== Toxoplasma gondii putative heat shock protein 75 (TGGT1_292920) ==

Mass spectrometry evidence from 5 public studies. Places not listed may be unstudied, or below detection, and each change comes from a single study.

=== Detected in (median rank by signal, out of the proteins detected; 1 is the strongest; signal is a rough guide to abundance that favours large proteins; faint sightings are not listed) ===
  tachyzoites [#220 of 4400 (3 studies, 170 to 290)]
  cultured cells [#330 of 2600 (1 study)]

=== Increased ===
  cultured human cells | Toxoplasma gondii infection vs uninfected | quantified only in infected (n=6)